# Cer with a 18:0 acyl chain

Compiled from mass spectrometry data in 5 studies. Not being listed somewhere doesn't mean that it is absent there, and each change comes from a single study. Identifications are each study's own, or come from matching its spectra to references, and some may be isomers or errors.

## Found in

- blood plasma (Homo sapiens)  2 studies
- liver (Homo sapiens)  1 study
- urine (Homo sapiens)  1 study
- epididymal adipose tissue (Mus musculus)  1 study
- cerebral cortex (Mus musculus)  1 study
- liver (Mus musculus)  1 study
- skeletal muscle (Mus musculus)  1 study
- entorhinal cortex (Mus musculus)  1 study
- primary visual cortex (Mus musculus)  1 study

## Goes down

- blood plasma from adult patients undergoing surgery | cirrhosis vs normal liver histology | 2.3x (n=20)
- liver biopsies from human patients | cirrhosis vs normal liver | 2.2x (n=20)